# cct2, Probable T-complex protein 1 subunit beta, Schizosaccharomyces pombe [Q10147]

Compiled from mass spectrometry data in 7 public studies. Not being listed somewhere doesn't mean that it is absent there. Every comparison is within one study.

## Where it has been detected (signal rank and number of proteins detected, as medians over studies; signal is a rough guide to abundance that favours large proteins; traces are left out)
• cultured cells; rank 320 of 1800 (4 studies, 310 to 440)

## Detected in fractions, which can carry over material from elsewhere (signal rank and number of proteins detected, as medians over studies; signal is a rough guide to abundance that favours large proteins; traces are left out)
• cultured cells, culture medium; rank 740 of 2800 (1 study)

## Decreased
• Schizosaccharomyces pombe whole-cell lysates | phosphate-free medium for 8 h vs before starvation | 1.4×
• Schizosaccharomyces pombe whole-cell lysates | phosphate-free medium for 12 h vs before starvation | 1.6×
• Schizosaccharomyces pombe whole-cell lysates | phosphate-free medium for 24 h vs before starvation | 1.9×

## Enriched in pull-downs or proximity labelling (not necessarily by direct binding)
• anti-GFP pull-downs from Schizosaccharomyces pombe cells | Epe1ΔN150-GFP pull-down vs untagged control | 3× (n=3)